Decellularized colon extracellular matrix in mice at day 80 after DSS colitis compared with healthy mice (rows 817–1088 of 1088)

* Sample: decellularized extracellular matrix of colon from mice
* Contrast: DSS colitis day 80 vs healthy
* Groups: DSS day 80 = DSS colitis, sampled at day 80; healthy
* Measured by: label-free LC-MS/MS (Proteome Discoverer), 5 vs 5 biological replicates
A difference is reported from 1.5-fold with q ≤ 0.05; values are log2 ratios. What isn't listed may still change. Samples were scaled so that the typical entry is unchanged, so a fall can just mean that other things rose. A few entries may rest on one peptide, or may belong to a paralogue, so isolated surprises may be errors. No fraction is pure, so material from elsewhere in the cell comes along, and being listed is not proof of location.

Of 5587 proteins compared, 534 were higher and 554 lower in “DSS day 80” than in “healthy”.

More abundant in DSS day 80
gene_name	log2_fold_change	q
Trip4	+0.9	0.03
Pcmtd2	+0.9	0.05
Cdc40	+0.9	0.03
Nfia	+0.9	0.01
Dbn1	+0.9	0.02
Dnase1	+0.9	0.003
Clybl	+0.9	0.03
Rpl24	+0.9	0.006
Ptprk	+0.9	0.04
Mrpl16	+0.9	0.02
Foxj2	+0.9	0.03
Macroh2a2	+0.9	0.008
Dpysl3	+0.9	0.02
Rps6	+0.9	0.006
Irf2bp2	+0.9	0.02
Rpl28	+0.9	0.01
Mrpl13	+0.9	0.003
Glyr1	+0.9	0.03
Soat1	+0.9	0.02
Rpl13	+0.9	0.02
H2-Eb1	+0.9	0.005
Rpl4	+0.9	0.006
Pom121	+0.9	0.04
S100a6	+0.9	0.009
Lgr6	+0.9	0.02
Hps3	+0.9	0.03
Lsp1	+0.9	0.01
Hnrnpk	+0.9	0.009
Lsm4	+0.9	0.02
Map7d1	+0.8	0.01
Vrk2	+0.8	0.04
Skp1	+0.8	0.01
Brms1l	+0.8	0.03
Gtf3c1	+0.8	0.006
Rpl23	+0.8	0.002
Atp6v1b2	+0.8	0.04
Xaf1	+0.8	0.02
Polr2a	+0.8	0.01
Uhrf1	+0.8	0.03
Msh2	+0.8	0.005
Hycc1	+0.8	0.02
Znf668	+0.8	0.03
Frmd8	+0.8	0.04
Ap2a1	+0.8	0.008
Arhgef37	+0.8	0.04
Hspb8	+0.8	0.02
Rpl34	+0.8	0.03
Nup93	+0.8	0.03
Rpl10a	+0.8	0.007
Vcp	+0.8	0.01
Trappc11	+0.8	0.02
Kcnj8	+0.8	0.04
Atp5f1c	+0.8	0.008
Apool	+0.8	0.04
Nup88	+0.8	0.04
Rpl21	+0.8	0.005
Irf4	+0.8	0.01
Nup133	+0.8	0.03
Rpl36a	+0.8	0.01
Acadl	+0.8	0.03
Atp5f1a	+0.8	0.007
Ruvbl2	+0.8	0.006
Rsu1	+0.8	0.04
Samhd1	+0.8	0.04
Plec	+0.7	0.002
Srsf7	+0.7	0.01
Abce1	+0.7	0.002
Camk2d	+0.7	0.005
Sh3d21	+0.7	0.009
Irak2	+0.7	0.05
Atg3	+0.7	0.01
Frmd4a	+0.7	0.05
Map1b	+0.7	0.04
Zc3h14	+0.7	0.01
Capza2	+0.7	0.02
Rpl27a	+0.7	0.01
Hnrnpm	+0.7	0.005
Septin4	+0.7	0.04
Pold1	+0.7	0.03
Kdm2a	+0.7	0.04
Dync1li1	+0.7	0.02
Chmp1b1	+0.7	0.02
Abca13	+0.7	0.007
Rufy3	+0.7	0.04
Pdcd6ip	+0.7	0.03
Trim3	+0.7	0.02
Plbd1	+0.7	0.04
Arfgap3	+0.7	0.04
Lama1	+0.7	0.02
Rbm22	+0.7	0.02
Rps7	+0.7	0.01
Nop58	+0.7	0.03
Rpl35a	+0.7	0.03
Wdr13	+0.7	0.04
Copa	+0.7	0.01
Cpeb4	+0.7	0.04
Wwp2	+0.7	0.03
Matr3	+0.7	0.004
Uqcrc2	+0.7	0.006
Helz2	+0.7	0.02
Sbf1	+0.7	0.02
Trim25	+0.7	0.007
Rpl17	+0.7	0.04
Cyp7b1	+0.7	0.05
Rfc1	+0.6	0.02
Pum1	+0.6	0.02
Msh6	+0.6	0.01
Myo1g	+0.6	0.02
Rnasel	+0.6	0.02
Rps3	+0.6	0.01
Rhbdf2	+0.6	0.02
Srsf10	+0.6	0.01
Rps27	+0.6	0.05
Zc3h18	+0.6	0.03
Rps29	+0.6	0.04
Ntpcr	+0.6	0.01
Skt	+0.6	0.02
Pdcd11	+0.6	0.02
Ddx5	+0.6	0.04
Parp9	+0.6	0.02
Mlh1	+0.6	0.04
Tcp1	+0.6	0.03
Septin2	+0.6	0.04

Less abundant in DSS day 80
gene	log2_fold_change	q
Hspg2	-1.0	0.006
Bag3	-1.0	0.03
Dmac2l	-1.0	0.04
Znf148	-1.0	0.001
Map2k6	-1.0	0.009
Cybb	-1.0	0.02
Cs	-1.0	0.02
Alkbh5	-1.0	0.03
Stard13	-1.0	0.02
Col6a2	-1.0	0.007
Tbc1d17	-1.0	0.04
Dab2	-1.0	0.04
Gstz1	-1.0	0.04
Foxf1	-1.0	0.03
Rims1	-1.0	0.04
Hs1bp3	-1.0	0.009
Alyref	-1.0	0.04
Gab2	-1.0	0.02
Syne3	-1.0	0.02
Nkap	-1.0	0.03
Prkacb	-1.0	0.04
Emilin1	-0.9	0.03
Tbc1d10a	-0.9	0.01
Akt1	-0.9	0.04
Loxl1	-0.9	0.04
Gpc4	-0.9	0.04
Rhoj	-0.9	0.04
Cul9	-0.9	0.03
Myo9a	-0.9	0.03
Gja1	-0.9	0.04
Tepsin	-0.9	0.04
Xpo5	-0.9	0.02
Bfar	-0.9	0.02
Akr1b1	-0.9	0.03
Cdc42bpb	-0.9	0.002
Snx33	-0.9	0.009
Mpp2	-0.9	0.03
Gpx4	-0.9	0.005
Crocc	-0.9	0.009
Chchd6	-0.9	0.05
Dcxr	-0.9	0.04
Axl	-0.9	0.01
Lama4	-0.9	0.006
Mlst8	-0.9	0.04
Clcn4	-0.9	0.04
Numa1	-0.9	0.008
Trio	-0.9	0.02
Snx19	-0.9	0.04
Myl12b	-0.9	0.04
Pnkd	-0.9	0.03
Ncoa2	-0.9	0.01
Atp5pb	-0.9	0.01
Nmt2	-0.9	0.04
Myo18a	-0.8	0.008
Dcn	-0.8	0.04
Gstt1	-0.8	0.04
Ptpn9	-0.8	0.02
Rnf14	-0.8	0.01
Ston1	-0.8	0.01
Hpgds	-0.8	0.03
Sri	-0.8	0.003
Usp4	-0.8	0.02
Wipi2	-0.8	0.04
Ppp1r12c	-0.8	0.02
Grn	-0.8	0.04
Dock4	-0.8	0.03
Dynll1	-0.8	0.03
Cnot9	-0.8	0.01
Gnao1	-0.8	0.008
Ralgapa1	-0.8	0.04
Mast4	-0.8	0.004
Ppp1r37	-0.8	0.02
Ntmt1	-0.8	0.04
Oxsr1	-0.8	0.03
Fgfbp1	-0.8	0.05
Dnajc16	-0.8	0.05
Ak1	-0.8	0.04
Eif4g3	-0.8	0.003
Sntg2	-0.8	0.04
Tars1	-0.8	0.05
Txnip	-0.8	0.03
Rac1	-0.8	0.05
Nfkbid	-0.8	0.03
Golga2	-0.8	0.003
Mars1	-0.8	0.01
Ptpn1	-0.8	0.02
Cog6	-0.8	0.02
Lgals1	-0.8	0.04
Def6	-0.8	0.04
Stk3	-0.8	0.02
Hspa12b	-0.8	0.03
Esrp1	-0.8	0.04
Anxa2	-0.8	0.03
Naa35	-0.8	0.03
Klhl22	-0.8	0.05
Vwf	-0.8	0.02
Numb	-0.8	0.05
Nid1	-0.8	0.02
Metap2	-0.7	0.03
Xab2	-0.7	0.04
Golga4	-0.7	0.01
Rad50	-0.7	0.02
Cdc23	-0.7	0.02
Nxn	-0.7	0.04
Nol9	-0.7	0.01
Ctnnb1	-0.7	0.02
Dmd	-0.7	0.03
Hnrnpul1	-0.7	0.008
Itgav	-0.7	0.04
Sucla2	-0.7	0.04
Ubr2	-0.7	0.01
Cisd1	-0.7	0.04
Rab23	-0.7	0.04
Trrap	-0.7	0.03
Gtf3c5	-0.7	0.03
Ctr9	-0.7	0.03
Tmem201	-0.7	0.03
Pcif1	-0.7	0.01
Vav1	-0.7	0.03
Adprh	-0.7	0.03
Secisbp2l	-0.7	0.05
Dbnl	-0.7	0.05
Myh10	-0.7	0.02
Dusp3	-0.7	0.03
Tyw1	-0.7	0.05
Caskin2	-0.7	0.03
Pde1b	-0.7	0.03
Sec23ip	-0.7	0.04
Mettl16	-0.7	0.04
Ddx20	-0.7	0.04
Prph	-0.7	0.04
Syne2	-0.7	0.02
Capns1	-0.7	0.01
Myh9	-0.6	0.05
Fkbp8	-0.6	0.03
Pikfyve	-0.6	0.03
Lama5	-0.6	0.04
Tcaf2	-0.6	0.03
Xdh	-0.6	0.04
Aars1	-0.6	0.05
Rem1	-0.6	0.04
Zbtb20	-0.6	0.03
Sik3	-0.6	0.02
Myd88	-0.6	0.03
Anapc2	-0.6	0.04
Map3k20	-0.6	0.03
Mapre2	-0.6	0.02
Col4a2	-0.6	0.01
Eif2s2	-0.6	0.03